Mycobacterium tuberculosis cydC (Probable 'component linked with the assembly of cytochrome' transport transmembrane ATP-binding protein ABC transporter CydC)

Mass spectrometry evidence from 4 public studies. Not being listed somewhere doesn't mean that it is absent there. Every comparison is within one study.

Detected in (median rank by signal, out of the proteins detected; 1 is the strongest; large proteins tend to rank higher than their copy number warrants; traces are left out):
  cultured cells; rank 1100 of 2500 (4 studies, 960 to 1300)

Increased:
  DETA/NO (20 h) vs untreated [Mycobacterium tuberculosis H37Rv cultured in Middlebrook 7H9 broth]: 2.3× (n=3)

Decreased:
  corramycin (0.125x MIC, 5 d) vs DMSO [Mycobacterium tuberculosis H37Ra cells grown in 7H9 medium with OADC]: 2.2× (n=4)